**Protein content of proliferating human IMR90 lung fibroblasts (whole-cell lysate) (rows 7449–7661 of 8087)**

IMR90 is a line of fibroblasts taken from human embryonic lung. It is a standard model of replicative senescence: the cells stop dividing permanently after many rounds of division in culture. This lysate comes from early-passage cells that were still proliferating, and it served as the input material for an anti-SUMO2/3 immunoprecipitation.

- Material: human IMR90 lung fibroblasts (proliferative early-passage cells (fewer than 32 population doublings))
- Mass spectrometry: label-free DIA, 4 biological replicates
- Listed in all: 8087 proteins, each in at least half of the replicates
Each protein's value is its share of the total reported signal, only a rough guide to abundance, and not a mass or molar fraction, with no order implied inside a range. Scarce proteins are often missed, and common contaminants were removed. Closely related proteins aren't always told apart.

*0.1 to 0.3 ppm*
gene	protein_name
ABCA2	ATP-binding cassette sub-family A member 2
ABCC5	ATP-binding cassette sub-family C member 5
ADAM15	Disintegrin and metalloproteinase domain-containing protein 15
ADAT3	Probable inactive tRNA-specific adenosine deaminase-like protein 3
ADGRA3	Adhesion G protein-coupled receptor A3
ADNP2	Activity-dependent neuroprotector homeobox protein 2
AGTR1	Type-1 angiotensin II receptor
AHDC1	Transcription factor Gibbin
ALG14	UDP-N-acetylglucosamine transferase subunit ALG14
AMMECR1L	AMMECR1-like protein
ANKRD16	Ankyrin repeat domain-containing protein 16
ANKRD49	Ankyrin repeat domain-containing protein 49
AOX1	Aldehyde oxidase
AQP11	Aquaporin-11
AREL1	Apoptosis-resistant E3 ubiquitin protein ligase 1
ASH1L	Histone-lysine N-methyltransferase ASH1L
ASNSD1	Asparagine synthetase domain-containing protein 1
ASXL2	Putative Polycomb group protein ASXL2
ATP10D	Phospholipid-transporting ATPase VD
ATXN1L	Ataxin-1-like
AUH	Methylglutaconyl-CoA hydratase, mitochondrial
AZGP1	Zinc-alpha-2-glycoprotein
BBS2	BBSome complex member BBS2
BBS7	BBSome complex member BBS7
BBX	HMG box transcription factor BBX
BDKRB2	B2 bradykinin receptor
BLTP3A	Bridge-like lipid transfer protein family member 3A
BMP10	Bone morphogenetic protein 10
C12orf57	Protein C10
CARD10	Caspase recruitment domain-containing protein 10
CCND3	G1/S-specific cyclin-D3
CCP110	Centriolar coiled-coil protein of 110 kDa
CENPH	Centromere protein H
CEP89	Centrosomal protein of 89 kDa
CHIC1	Cysteine-rich hydrophobic domain-containing protein 1
CIR1	Corepressor interacting with RBPJ 1
CLIP4	CAP-Gly domain-containing linker protein 4
CNOT6	CCR4-NOT transcription complex subunit 6
COBLL1	Cordon-bleu protein-like 1
COL14A1	Collagen alpha-1(XIV) chain
COQ5	2-methoxy-6-polyprenyl-1,4-benzoquinol methylase, mitochondrial
CTF1	Cardiotrophin-1
CTH	Cystathionine gamma-lyase
DCAF10	DDB1- and CUL4-associated factor 10
DCAF15	DDB1- and CUL4-associated factor 15
DHRS11	Dehydrogenase/reductase SDR family member 11
DOK1	Docking protein 1
DUS1L	tRNA-dihydrouridine(16/17) synthase [NAD(P)(+)]-like
EAPP	E2F-associated phosphoprotein
EIF2AK3	Eukaryotic translation initiation factor 2-alpha kinase 3
ELAC1	Zinc phosphodiesterase ELAC protein 1
ENC1	Ectoderm-neural cortex protein 1
ENTPD7	Ectonucleoside triphosphate diphosphohydrolase 7
ENTR1	Endosome-associated-trafficking regulator 1
EPC1	Enhancer of polycomb homolog 1
ERO1B	ERO1-like protein beta
FAM117B	Protein FAM117B
FBH1	F-box DNA helicase 1
FBN2	Fibrillin-2
FBXL2	F-box/LRR-repeat protein 2
FBXO17	F-box only protein 17
FBXW9	F-box/WD repeat-containing protein 9
FDX2	Ferredoxin-2, mitochondrial
FGGY	FGGY carbohydrate kinase domain-containing protein
FIGNL1	Fidgetin-like protein 1
FLI1	Friend leukemia integration 1 transcription factor
FRS2	Fibroblast growth factor receptor substrate 2
GAB1	GRB2-associated-binding protein 1
GATAD1	GATA zinc finger domain-containing protein 1
GDPGP1	GDP-D-glucose phosphorylase 1
GRK6	G protein-coupled receptor kinase 6
GUCD1	Protein GUCD1
HERC3	Probable E3 ubiquitin-protein ligase HERC3
HNMT	Histamine N-methyltransferase
ICE2	Little elongation complex subunit 2
ID1	DNA-binding protein inhibitor ID-1
IFT20	Intraflagellar transport protein 20 homolog
IFT56	Intraflagellar transport protein 56
INAFM2	Putative transmembrane protein INAFM2
ISCA1	Iron-sulfur cluster assembly 1 homolog, mitochondrial
KANSL2	KAT8 regulatory NSL complex subunit 2
KCTD2	BTB/POZ domain-containing protein KCTD2
KLHDC8B	Kelch domain-containing protein 8B
KLHL5	Kelch-like protein 5
KPNA5	Importin subunit alpha-6
LAGE3	EKC/KEOPS complex subunit LAGE3
LCOR	Ligand-dependent corepressor
LMTK2	Serine/threonine-protein kinase LMTK2
LRIG3	Leucine-rich repeats and immunoglobulin-like domains protein 3
LZTS1	Leucine zipper putative tumor suppressor 1
MAP3K1	Mitogen-activated protein kinase kinase kinase 1
MAP3K11	Mitogen-activated protein kinase kinase kinase 11
METTL17	Ribosome assembly protein METTL17, mitochondrial
MEX3C	RNA-binding E3 ubiquitin-protein ligase MEX3C
MFSD9	Major facilitator superfamily domain-containing protein 9
MOCOS	Molybdenum cofactor sulfurase
MSL1	Male-specific lethal 1 homolog
MTFMT	Methionyl-tRNA formyltransferase, mitochondrial
NBEA	Neurobeachin
NCR3LG1	Natural cytotoxicity triggering receptor 3 ligand 1
NHSL1	NHS-like protein 1
NIPA2	Magnesium transporter NIPA2
NOL3	Nucleolar protein 3
NSL1	Kinetochore-associated protein NSL1 homolog
NTHL1	Endonuclease III-like protein 1
NTSR1	Neurotensin receptor type 1
NUFIP1	FMR1-interacting protein NUFIP1
NUS1	Dehydrodolichyl diphosphate synthase complex subunit NUS1
ODC1	Ornithine decarboxylase
OSCP1	Protein OSCP1
OTUD5	OTU domain-containing protein 5
PAG1	Phosphoprotein associated with glycosphingolipid-enriched microdomains 1
PAMR1	Inactive serine protease PAMR1
PCBP3	Poly(rC)-binding protein 3
PCDHGB4	Protocadherin gamma-B4
PDCD7	Programmed cell death protein 7
PDE8A	High affinity cAMP-specific and IBMX-insensitive 3',5'-cyclic phosphodiesterase 8A
PEX26	Peroxisome assembly protein 26
PIAS3	E3 SUMO-protein ligase PIAS3
PLEKHA4	Pleckstrin homology domain-containing family A member 4
PLEKHJ1	Pleckstrin homology domain-containing family J member 1
PNPLA4	Patatin-like phospholipase domain-containing protein 4
POC5	Centrosomal protein POC5
POLE4	DNA polymerase epsilon subunit 4
PYROXD1	Pyridine nucleotide-disulfide oxidoreductase domain-containing protein 1
RAB38	Ras-related protein Rab-38
RAB3IL1	Guanine nucleotide exchange factor for Rab-3A
RBL1	Retinoblastoma-like protein 1
RBL2	Retinoblastoma-like protein 2
RELB	Transcription factor RelB
RGS12	Regulator of G-protein signaling 12
RLF	Zinc finger protein Rlf
RMI1	RecQ-mediated genome instability protein 1
RNF115	E3 ubiquitin-protein ligase RNF115
SARDH	Sarcosine dehydrogenase, mitochondrial
SAT2	Thialysine N-epsilon-acetyltransferase
SCD5	Stearoyl-CoA desaturase 5
SCML2	Sex comb on midleg-like protein 2
SECTM1	Secreted and transmembrane protein 1
SEMA6D	Semaphorin-6D
SENP7	Sentrin-specific protease 7
SERPINF1	Pigment epithelium-derived factor
SGIP1	SH3-containing GRB2-like protein 3-interacting protein 1
SHROOM2	Protein Shroom2
SLC35E2B	Solute carrier family 35 member E2B
SLC41A1	Solute carrier family 41 member 1
SLCO3A1	Solute carrier organic anion transporter family member 3A1
SLX4	Structure-specific endonuclease subunit SLX4
SMCR8	Guanine nucleotide exchange protein SMCR8
SOCS2	Suppressor of cytokine signaling 2
SOCS5	Suppressor of cytokine signaling 5
SPATA2L	Spermatogenesis-associated protein 2-like protein
SRF	Serum response factor
SRPX	Sushi repeat-containing protein SRPX
SSH2	Protein phosphatase Slingshot homolog 2
STN1	CST complex subunit STN1
STS	Steryl-sulfatase
SUSD6	Sushi domain-containing protein 6
SUV39H1	Histone-lysine N-methyltransferase SUV39H1
TATDN2	3'-5' RNA nuclease TATDN2
TBC1D9	TBC1 domain family member 9
TBX5	T-box transcription factor TBX5
TDRP	Testis development-related protein
TENT2	Poly(A) RNA polymerase GLD2
TEPSIN	AP-4 complex accessory subunit Tepsin
TIPIN	TIMELESS-interacting protein
TMCO4	Transmembrane and coiled-coil domain-containing protein 4
TMEM222	Transmembrane protein 222
TMEM260	Protein O-mannosyl-transferase TMEM260
TMEM35B	Transmembrane protein 35B
TOX2	TOX high mobility group box family member 2
TRIM37	E3 ubiquitin-protein ligase TRIM37
TSEN2	tRNA-splicing endonuclease subunit Sen2
TSPYL4	Testis-specific Y-encoded-like protein 4
TTC12	Tetratricopeptide repeat protein 12
TTF1	Transcription termination factor 1
TUSC2	Tumor suppressor candidate 2
UBXN8	UBX domain-containing protein 8
VAMP4	Vesicle-associated membrane protein 4
VGLL3	Transcription cofactor vestigial-like protein 3
VSIG10	V-set and immunoglobulin domain-containing protein 10
WBP1L	WW domain binding protein 1-like
WRAP53	Telomerase Cajal body protein 1
WRN	Bifunctional 3'-5' exonuclease/ATP-dependent helicase WRN
WWP1	NEDD4-like E3 ubiquitin-protein ligase WWP1
YOD1	Ubiquitin thioesterase OTU1
ZBTB10	Zinc finger and BTB domain-containing protein 10
ZBTB43	Zinc finger and BTB domain-containing protein 43
ZMAT3	Zinc finger matrin-type protein 3
ZNF146	Zinc finger protein OZF
ZNF358	Zinc finger protein 358
ZNF532	Zinc finger protein 532
ZNF608	Zinc finger protein 608
ZNF668	Zinc finger protein 668
ZNF768	Zinc finger protein 768
ZNF8	Zinc finger protein 8

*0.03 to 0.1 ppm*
gene_name	description
APLF	Aprataxin and PNK-like factor
BAALC	Brain and acute leukemia cytoplasmic protein
CLDN1	Claudin-1
CPS1	Carbamoyl-phosphate synthase [ammonia], mitochondrial
DCBLD1	Discoidin, CUB and LCCL domain-containing protein 1
FAM89B	Leucine repeat adapter protein 25
IL1RAP	Interleukin-1 receptor accessory protein
KIFC3	Kinesin-like protein KIFC3
LENG1	Leukocyte receptor cluster member 1
PAXIP1	PAX-interacting protein 1
RASSF3	Ras association domain-containing protein 3
SS18L1	Calcium-responsive transactivator
TAB3	TGF-beta-activated kinase 1 and MAP3K7-binding protein 3
TERF1	Telomeric repeat-binding factor 1
TLCD3A	TLC domain-containing protein 3A
TMEM231	Transmembrane protein 231
TMEM94	Transmembrane protein 94